BP0663, Uncharacterized protein in Bordetella pertussis

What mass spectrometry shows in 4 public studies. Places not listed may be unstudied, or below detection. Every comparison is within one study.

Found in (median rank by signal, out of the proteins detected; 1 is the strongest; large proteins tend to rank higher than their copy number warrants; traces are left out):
* cultured cells [rank 570 of 1500 (4 studies, 270 to 800)]

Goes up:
* hfq deletion vs wild type, both in iron-replete medium [Bordetella pertussis Tohama I cultured in Steiner-Scholte medium]: 12-fold (n=4)
* hfq deletion vs wild type, both in iron-depleted medium [Bordetella pertussis Tohama I cultured in Steiner-Scholte medium]: 10-fold (n=4)